## Rattus norvegicus Vesicle-associated membrane protein 5 (Vamp5)

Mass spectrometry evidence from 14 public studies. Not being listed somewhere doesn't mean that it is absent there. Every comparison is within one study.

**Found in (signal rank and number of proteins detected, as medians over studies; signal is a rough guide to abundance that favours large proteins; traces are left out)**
cardiomyocytes [no. 1300 of 4000 (1 study)]
muscle [no. 970 of 1400 (1 study)]
spleen [no. 1600 of 2600 (1 study)]
atrial cardiomyocytes [no. 2300 of 4400 (1 study)]
heart [no. 2600 of 4200 (3 studies, 1400 to 4400)]
glomerulus [no. 3300 of 6200 (1 study)]
spinal cord [no. 2800 of 4600 (2 studies, 1800 to 3900)]
neurointermediate lobe of pituitary [no. 4300 of 6800 (1 study)]

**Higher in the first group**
hippocampus of 8.5-month-old male rats; NHE6 knockout vs wild type: 1.8-fold (n=7)
membrane-enriched fraction of rat L6 myoblast cell line differentiated into myotubes; 1 day of differentiation vs undifferentiated myoblasts: 1.5-fold (n=3)

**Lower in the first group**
neonatal rat ventricular myocytes in culture; Tbx18 transduction vs GFP transduction: 1.8-fold (n=5)

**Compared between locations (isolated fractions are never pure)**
Rattus norvegicus; tubules vs glomeruli, after ex vivo perifusion: 1300-fold lower (n=3)
Rattus norvegicus; skeletal muscle vs liver, both fresh frozen: 5.4-fold higher (n=4)